Title: Trypanosoma cruzi TCDM_05053 (ATP-dependent zinc metallopeptidase) [V5BP04]

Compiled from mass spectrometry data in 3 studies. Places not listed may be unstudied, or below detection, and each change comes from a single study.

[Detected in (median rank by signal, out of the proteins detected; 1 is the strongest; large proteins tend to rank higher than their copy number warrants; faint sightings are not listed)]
cultured cells (Trypanosoma cruzi with Rattus norvegicus); #100 of 3100 (1 study)
cultured cells; #440 of 3200 (3 studies, 250 to 650)
cultured cells; #480 of 1900 (1 study)

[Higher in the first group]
metacyclic trypomastigotes vs epimastigotes — Trypanosoma cruzi Sylvio X10 metacyclic trypomastigotes purified from culture vs Trypanosoma cruzi Sylvio X10 epimastigotes from axenic culture — 1.4× (n=4)
amastigotes vs epimastigotes — Trypanosoma cruzi Sylvio X10 amastigotes purified from infected H9-C2 cardiomyocyte cultures vs Trypanosoma cruzi Sylvio X10 epimastigotes from axenic culture — 1.9× (n=4)